Transcriptional regulator, Cro/CI family (PP_2181), Pseudomonas putida [Q88KV8]

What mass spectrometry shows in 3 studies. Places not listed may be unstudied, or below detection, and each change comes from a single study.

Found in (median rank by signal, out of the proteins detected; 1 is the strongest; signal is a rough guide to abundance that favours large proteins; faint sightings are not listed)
• cultured cells | #1900 of 3200 (2 studies, 1800 to 2000)

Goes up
• 30 mM NaF vs no NaF in PP_3125 deletion [Pseudomonas putida KT2440 cells in early exponential growth]: 1.9× (n=3)
• 0.2 mM NaF vs no NaF in crcB deletion [Pseudomonas putida KT2440 cells in early exponential growth]: 2.3× (n=3)

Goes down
• 50 uM PQQ vs DMSO, start-phase culture [Pseudomonas putida KT2440 cells]: 2× (n=4)